Sec22 EG:34F3.8 protein in Drosophila melanogaster [O77434]

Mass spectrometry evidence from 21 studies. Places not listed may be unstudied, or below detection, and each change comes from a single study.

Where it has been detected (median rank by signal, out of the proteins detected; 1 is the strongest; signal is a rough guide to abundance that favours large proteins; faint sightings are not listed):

* prepupa: rank 770 of 6900 (1 study)
* male accessory gland: rank 440 of 1500 (1 study)
* female reproductive tract: rank 800 of 1700 (1 study)
* S2R+ cells: rank 1300 of 4200 (1 study)
* larva: rank 1400 of 5100 (2 studies, 1400 to 1500)
* midgut: rank 890 of 1900 (2 studies, 700 to 1100)
* head: rank 1600 of 5300 (3 studies, 1300 to 2900)
* whole body: rank 1800 of 4900 (2 studies, 1600 to 2100)
* testis: rank 2200 of 5700 (1 study)
* flight muscle: rank 1400 of 2200 (1 study)

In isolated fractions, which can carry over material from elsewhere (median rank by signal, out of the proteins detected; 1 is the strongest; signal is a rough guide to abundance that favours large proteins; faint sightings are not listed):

* S2 cells, lipid droplets: rank 360 of 4100 (1 study)
* Kc167 cells, nucleus: rank 390 of 3600 (1 study)
* L2-4 cells, final pellet: rank 430 of 3300 (1 study)
* L2-4 cells, membranes: rank 550 of 3900 (1 study)
* L2-4 cells, soluble nuclear extract: rank 640 of 3800 (1 study)
* embryo, nucleus: rank 1000 of 3600 (1 study)

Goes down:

* dissected guts of adult female Drosophila melanogaster; P. entomophila infection (16 h) vs uninfected: 1.5× (n=5)

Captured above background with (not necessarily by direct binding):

* NeutrAvidin pull-downs of biotinylated proteins from fat body of non-ablated Drosophila melanogaster larvae, sampled at the 6 h time point; Golgi Mgat2-TurboID vs lacZ without TurboID: 2.2× (n=3)
* streptavidin pull-downs of biotinylated proteins from flies with pan-neuronal expression of TurboID-Rab2; active TurboID-Rab2 Q65L vs inactive TurboID-Rab2 S20N: 2.9× (n=4)
* anti-FLAG pull-downs from Drosophila melanogaster OSCs expressing Shu-FLAG vs anti-FLAG pull-downs from Drosophila melanogaster OSCs expressing luciferase-FLAG; Shu-FLAG pull-down vs luciferase-FLAG pull-down: quantified only in Shu-FLAG (n=3)

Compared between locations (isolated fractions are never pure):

* Drosophila melanogaster; jump muscle vs flight muscle: 1.6× higher (n=2)